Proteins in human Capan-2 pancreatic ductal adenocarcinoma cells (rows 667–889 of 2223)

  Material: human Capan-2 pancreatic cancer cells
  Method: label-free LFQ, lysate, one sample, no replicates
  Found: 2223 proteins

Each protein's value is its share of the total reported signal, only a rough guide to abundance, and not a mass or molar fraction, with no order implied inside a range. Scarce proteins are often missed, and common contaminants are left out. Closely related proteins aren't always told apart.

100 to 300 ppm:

| Gene | Accession | Description |
| --- | --- | --- |
| A1BG | P04217 | Alpha-1B-glycoprotein |
| ACADM | P11310 | Medium-chain specific acyl-CoA dehydrogenase, mitochondrial |
| ADSS2 | P30520 | Adenylosuccinate synthetase isozyme 2 |
| AIFM1 | O95831 | Apoptosis-inducing factor 1, mitochondrial |
| AIMP1 | Q12904 | Aminoacyl tRNA synthase complex-interacting multifunctional protein 1 |
| AK1/AK5 | P00568 | Adenylate kinase isoenzyme 1 |
| AKR1A1 | P14550 | Aldo-keto reductase family 1 member A1 |
| ALDH9A1 | P49189 | 4-trimethylaminobutyraldehyde dehydrogenase |
| ALPP/ALPI | P05187 | Alkaline phosphatase, placental type |
| APEH | P13798 | Acylamino-acid-releasing enzyme |
| APMAP | Q9HDC9 | Adipocyte plasma membrane-associated protein |
| ARF5 | P84085 | ADP-ribosylation factor 5 |
| ARHGAP1 | Q07960 | Rho GTPase-activating protein 1 |
| ART4 | Q93070 | Ecto-ADP-ribosyltransferase 4 |
| ATP5PD | O75947 | ATP synthase peripheral stalk subunit d, mitochondrial |
| BCAM | P50895 | Basal cell adhesion molecule |
| BPNT1 | O95861 | 3'(2'),5'-bisphosphate nucleotidase 1 |
| BUB3 | O43684 | Mitotic checkpoint protein BUB3 |
| BZW1 | Q7L1Q6 | eIF5-mimic protein 2 |
| C1QBP | Q07021 | Complement component 1 Q subcomponent-binding protein, mitochondrial |
| CALB2 | P22676 | Calretinin |
| CARHSP1 | Q9Y2V2 | Calcium-regulated heat-stable protein 1 |
| CAST | P20810 | Calpastatin |
| CBX5 | P45973 | Chromobox protein homolog 5 |
| CCAR2 | Q8N163 | Cell cycle and apoptosis regulator protein 2 |
| CDC37 | Q16543 | Hsp90 co-chaperone Cdc37 |
| CHMP4B/CHMP4BP1 | Q9H444 | Charged multivesicular body protein 4b |
| CMPK1 | P30085 | UMP-CMP kinase |
| COPE | O14579 | Coatomer subunit epsilon |
| COPZ1 | P61923 | Coatomer subunit zeta-1 |
| COX4I1 | P13073 | Cytochrome c oxidase subunit 4 isoform 1, mitochondrial |
| CPNE1 | Q99829 | Copine-1 |
| CPSF6 | Q16630 | Cleavage and polyadenylation specificity factor subunit 6 |
| CRYZ | Q08257 | Quinone oxidoreductase |
| CSNK2A1/CSNK2A3 | P68400 | Casein kinase II subunit alpha |
| CSTB | P04080 | Cystatin-B |
| CTBP1 | Q13363 | C-terminal-binding protein 1 |
| CTPS1 | P17812 | CTP synthase 1 |
| CTSH | P09668 | Pro-cathepsin H |
| CUL4B | Q13620 | Cullin-4B |
| CYRIB/CYRIA | Q9NUQ9 | CYFIP-related Rac1 interactor B |
| DBNL | Q9UJU6 | Drebrin-like protein |
| DDOST | P39656 | Dolichyl-diphosphooligosaccharide--protein glycosyltransferase 48 kDa subunit |
| DDX1 | Q92499 | ATP-dependent RNA helicase DDX1 |
| DEK | P35659 | Protein DEK |
| DIAPH1 | O60610 | Protein diaphanous homolog 1 |
| DLAT | P10515 | Dihydrolipoyllysine-residue acetyltransferase component of pyruvate dehydrogenase complex, mitochondrial |
| DNAJC3 | Q13217 | DnaJ homolog subfamily C member 3 |
| DNM1L | O00429 | Dynamin-1-like protein |
| DSP | P15924 | Desmoplakin |
| DUT | P33316 | Deoxyuridine 5'-triphosphate nucleotidohydrolase, mitochondrial |
| DYNC1I2 | Q13409 | Cytoplasmic dynein 1 intermediate chain 2 |
| DYNLL1 | P63167 | Dynein light chain 1, cytoplasmic |
| ECI1 | P42126 | Enoyl-CoA delta isomerase 1, mitochondrial |
| EFHD2/EFHD1 | Q96C19 | EF-hand domain-containing protein D2 |
| EIF2A | Q9BY44 | Eukaryotic translation initiation factor 2A |
| EIF3D | O15371 | Eukaryotic translation initiation factor 3 subunit D |
| EIF3F | O00303 | Eukaryotic translation initiation factor 3 subunit F |
| EIF3H | O15372 | Eukaryotic translation initiation factor 3 subunit H |
| EIF3I | Q13347 | Eukaryotic translation initiation factor 3 subunit I |
| EIF4B | P23588 | Eukaryotic translation initiation factor 4B |
| EIF4E/EIF4E1B | P06730 | Eukaryotic translation initiation factor 4E |
| EIF4G2 | P78344 | Eukaryotic translation initiation factor 4 gamma 2 |
| EIF5B | O60841 | Eukaryotic translation initiation factor 5B |
| ELOC | Q15369 | Elongin-C |
| EPB41L1 | Q9H4G0 | Band 4.1-like protein 1 |
| EPS8L2 | Q9H6S3 | Epidermal growth factor receptor kinase substrate 8-like protein 2 |
| ERAP1 | Q9NZ08 | Endoplasmic reticulum aminopeptidase 1 |
| ERP44 | Q9BS26 | Endoplasmic reticulum resident protein 44 |
| ESD | P10768 | S-formylglutathione hydrolase |
| ETF1 | P62495 | Eukaryotic peptide chain release factor subunit 1 |
| FARSB | Q9NSD9 | Phenylalanine--tRNA ligase beta subunit |
| FBL | P22087 | rRNA 2'-O-methyltransferase fibrillarin |
| GALE | Q14376 | UDP-glucose 4-epimerase |
| GALNT2 | Q10471 | Polypeptide N-acetylgalactosaminyltransferase 2 |
| GDA | Q9Y2T3 | Guanine deaminase |
| GLO1 | Q04760 | Lactoylglutathione lyase |
| GLOD4 | Q9HC38 | Glyoxalase domain-containing protein 4 |
| GLRX3 | O76003 | Glutaredoxin-3 |
| GLS | O94925 | Glutaminase kidney isoform, mitochondrial |
| GNAI2/GNAO1/GNAT1/… | P04899 | Guanine nucleotide-binding protein G(i) subunit alpha-2 |
| GNAS | P63092 | Guanine nucleotide-binding protein G(s) subunit alpha isoforms short |
| GNB1/GNB3 | P62873 | Guanine nucleotide-binding protein G(I)/G(S)/G(T) subunit beta-1 |
| GNE | Q9Y223 | Bifunctional UDP-N-acetylglucosamine 2-epimerase/N-acetylmannosamine kinase |
| GPD2 | P43304 | Glycerol-3-phosphate dehydrogenase, mitochondrial |
| GPRC5A | Q8NFJ5 | Retinoic acid-induced protein 3 |
| GRPEL1 | Q9HAV7 | GrpE protein homolog 1, mitochondrial |
| GSR | P00390 | Glutathione reductase, mitochondrial |
| GSTK1 | Q9Y2Q3 | Glutathione S-transferase kappa 1 |
| H1-0 | P07305 | Histone H1.0 |
| HARS1 | P12081 | Histidine--tRNA ligase, cytoplasmic |
| HDAC1 | Q13547 | Histone deacetylase 1 |
| HEXA | P06865 | Beta-hexosaminidase subunit alpha |
| HEXB | P07686 | Beta-hexosaminidase subunit beta |
| HNRNPH2 | P55795 | Heterogeneous nuclear ribonucleoprotein H2 |
| HNRNPUL1 | Q9BUJ2 | Heterogeneous nuclear ribonucleoprotein U-like protein 1 |
| HSD17B11 | Q8NBQ5 | Estradiol 17-beta-dehydrogenase 11 |
| IARS2 | Q9NSE4 | Isoleucine--tRNA ligase, mitochondrial |
| IDH2 | P48735 | Isocitrate dehydrogenase [NADP], mitochondrial |
| IGF2BP3 | O00425 | Insulin-like growth factor 2 mRNA-binding protein 3 |
| IL18 | Q14116 | Interleukin-18 |
| IPO9 | Q96P70 | Importin-9 |
| ITGA3 | P26006 | Integrin alpha-3 |
| ITGB6 | P18564 | Integrin beta-6 |
| JPT2 | Q9H910 | Jupiter microtubule associated homolog 2 |
| KLK6 | Q92876 | Kallikrein-6 |
| LAD1 | O00515 | Ladinin-1 |
| LCP1 | P13796 | Plastin-2 |
| LRBA | P50851 | Lipopolysaccharide-responsive and beige-like anchor protein |
| LRPAP1 | P30533 | Alpha-2-macroglobulin receptor-associated protein |
| LRRFIP1 | Q32MZ4 | Leucine-rich repeat flightless-interacting protein 1 |
| LYPLA1 | O75608 | Acyl-protein thioesterase 1 |
| M6PR | P20645 | Cation-dependent mannose-6-phosphate receptor |
| MAP2K1 | Q02750 | Dual specificity mitogen-activated protein kinase kinase 1 |
| MAT2B | Q9NZL9 | Methionine adenosyltransferase 2 subunit beta |
| MCM5 | P33992 | DNA replication licensing factor MCM5 |
| MESD | Q14696 | LRP chaperone MESD |
| METAP1 | P53582 | Methionine aminopeptidase 1 |
| MSLN | Q13421 | Mesothelin |
| MT-CO2 | P00403 | Cytochrome c oxidase subunit 2 |
| MTAP | Q13126 | S-methyl-5'-thioadenosine phosphorylase |
| MYL1/MYL3 | P05976 | Myosin light chain 1/3, skeletal muscle isoform |
| MYO1C | O00159 | Unconventional myosin-Ic |
| NARS1 | O43776 | Asparagine--tRNA ligase, cytoplasmic |
| NDUFS1 | P28331 | NADH-ubiquinone oxidoreductase 75 kDa subunit, mitochondrial |
| NEDD8 | Q15843 | Ubiquitin-like protein NEDD8 |
| NIT2 | Q9NQR4 | Omega-amidase NIT2 |
| NNMT | P40261 | Nicotinamide N-methyltransferase |
| NSF | P46459 | Vesicle-fusing ATPase |
| NUDC | Q9Y266 | Nuclear migration protein nudC |
| NUDT21 | O43809 | Cleavage and polyadenylation specificity factor subunit 5 |
| NUP93 | Q8N1F7 | Nuclear pore complex protein Nup93 |
| OCIAD2 | Q56VL3 | OCIA domain-containing protein 2 |
| PABPN1/BCL2L2/PABPN1L | Q86U42 | Polyadenylate-binding protein 2 |
| PDCD6 | O75340 | Programmed cell death protein 6 |
| PDHB | P11177 | Pyruvate dehydrogenase E1 component subunit beta, mitochondrial |
| PDLIM7 | Q9NR12 | PDZ and LIM domain protein 7 |
| PFDN5 | Q99471 | Prefoldin subunit 5 |
| PHGDH | O43175 | D-3-phosphoglycerate dehydrogenase |
| PIR | O00625 | Pirin |
| PLAT | P00750 | Tissue-type plasminogen activator |
| PODXL | O00592 | Podocalyxin |
| PPA2 | Q9H2U2 | Inorganic pyrophosphatase 2, mitochondrial |
| PPM1G | O15355 | Protein phosphatase 1G |
| PRPS1 | P60891 | Ribose-phosphate pyrophosphokinase 1 |
| PSMB3 | P49720 | Proteasome subunit beta type-3 |
| PSMC1 | P62191 | 26S proteasome regulatory subunit 4 |
| PSMD12 | O00232 | 26S proteasome non-ATPase regulatory subunit 12 |
| PSMD14 | O00487 | 26S proteasome non-ATPase regulatory subunit 14 |
| PSMD3 | O43242 | 26S proteasome non-ATPase regulatory subunit 3 |
| PSMD4 | P55036 | 26S proteasome non-ATPase regulatory subunit 4 |
| PSMD6 | Q15008 | 26S proteasome non-ATPase regulatory subunit 6 |
| PSMD7 | P51665 | 26S proteasome non-ATPase regulatory subunit 7 |
| PSPC1 | Q8WXF1 | Paraspeckle component 1 |
| QARS1 | P47897 | Glutamine--tRNA ligase |
| QPRT | Q15274 | Nicotinate-nucleotide pyrophosphorylase [carboxylating] |
| RAB10 | P61026 | Ras-related protein Rab-10 |
| RAB14 | P61106 | Ras-related protein Rab-14 |
| RAD50 | Q92878 | DNA repair protein RAD50 |
| RANGAP1 | P46060 | Ran GTPase-activating protein 1 |
| RBM3 | P98179 | RNA-binding protein 3 |
| RBM39/RBM23 | Q14498 | RNA-binding protein 39 |
| RBM8A | Q9Y5S9 | RNA-binding protein 8A |
| RDX | P35241 | Radixin |
| REXO2 | Q9Y3B8 | Oligoribonuclease, mitochondrial |
| RPA1 | P27694 | Replication protein A 70 kDa DNA-binding subunit |
| RPL14 | P50914 | Large ribosomal subunit protein eL14 |
| RPL35 | P42766 | Large ribosomal subunit protein uL29 |
| RPL37A/RPL37AP8 | P61513 | Large ribosomal subunit protein eL43 |
| RPN2 | P04844 | Dolichyl-diphosphooligosaccharide--protein glycosyltransferase subunit 2 |
| RPS24 | P62847 | Small ribosomal subunit protein eS24 |
| RRBP1 | Q9P2E9 | Ribosome-binding protein 1 |
| RTCB | Q9Y3I0 | RNA-splicing ligase RtcB homolog |
| RTN4 | Q9NQC3 | Reticulon-4 |
| S100A16 | Q96FQ6 | Protein S100-A16 |
| SAFB | Q15424 | Scaffold attachment factor B1 |
| SAR1A | Q9NR31 | Small COPII coat GTPase SAR1A |
| SARNP | P82979 | SAP domain-containing ribonucleoprotein |
| SCP2 | P22307 | Sterol carrier protein 2 |
| SCRN1 | Q12765 | Secernin-1 |
| SDHB | P21912 | Succinate dehydrogenase [ubiquinone] iron-sulfur subunit, mitochondrial |
| SEC13 | P55735 | Protein SEC13 homolog |
| SERBP1 | Q8NC51 | SERPINE1 mRNA-binding protein 1 |
| SF1 | Q15637 | Splicing factor 1 |
| SF3A1 | Q15459 | Splicing factor 3A subunit 1 |
| SF3A3 | Q12874 | Splicing factor 3A subunit 3 |
| SFXN1 | Q9H9B4 | Sideroflexin-1 |
| SH3BGRL | O75368 | Adapter SH3BGRL |
| SH3KBP1 | Q96B97 | SH3 domain-containing kinase-binding protein 1 |
| SLC25A13 | Q9UJS0 | Electrogenic aspartate/glutamate antiporter SLC25A13, mitochondrial |
| SMC1A | Q14683 | Structural maintenance of chromosomes protein 1A |
| SMC3 | Q9UQE7 | Structural maintenance of chromosomes protein 3 |
| SMS | P52788 | Spermine synthase |
| SNRPA1 | P09661 | U2 small nuclear ribonucleoprotein A' |
| SNRPD3 | P62318 | Small nuclear ribonucleoprotein Sm D3 |
| SNRPE | P62304 | Small nuclear ribonucleoprotein E |
| SNU13 | P55769 | NHP2-like protein 1 |
| SNX1 | Q13596 | Sorting nexin-1 |
| SORD | Q00796 | Sorbitol dehydrogenase |
| SQSTM1 | Q13501 | Sequestosome-1 |
| SRP9 | P49458 | Signal recognition particle 9 kDa protein |
| SRRM2 | Q9UQ35 | Serine/arginine repetitive matrix protein 2 |
| SRRT | Q9BXP5 | Serrate RNA effector molecule homolog |
| SUMO1/SUMO1P1 | P63165 | Small ubiquitin-related modifier 1 |
| TCEA1/TCEA2 | P23193 | Transcription elongation factor A protein 1 |
| TFRC/TFR2 | P02786 | Transferrin receptor protein 1 |
| TM9SF2 | Q99805 | Transmembrane 9 superfamily member 2 |
| TMOD3/TMOD2 | Q9NYL9 | Tropomodulin-3 |
| TMPO | P42166 | Lamina-associated polypeptide 2, isoform alpha |
| TPP1 | O14773 | Tripeptidyl-peptidase 1 |
| TPR | P12270 | Nucleoprotein TPR |
| TRIM25 | Q14258 | E3 ubiquitin/ISG15 ligase TRIM25 |
| TUBA4A | P68366 | Tubulin alpha-4A chain |
| TXNRD1 | Q16881 | Thioredoxin reductase 1, cytoplasmic |
| UBA2 | Q9UBT2 | SUMO-activating enzyme subunit 2 |
| UBA6 | A0AVT1 | Ubiquitin-like modifier-activating enzyme 6 |
| UBE2D3/UBE2D2 | P61077 | Ubiquitin-conjugating enzyme E2 D3 |
| UBE2I | P63279 | SUMO-conjugating enzyme UBC9 |
| UPF1 | Q92900 | Regulator of nonsense transcripts 1 |
| UQCRC2 | P22695 | Cytochrome b-c1 complex subunit 2, mitochondrial |
| USP14 | P54578 | Ubiquitin carboxyl-terminal hydrolase 14 |
| VAT1 | Q99536 | Synaptic vesicle membrane protein VAT-1 homolog |
| VBP1 | P61758 | Prefoldin subunit 3 |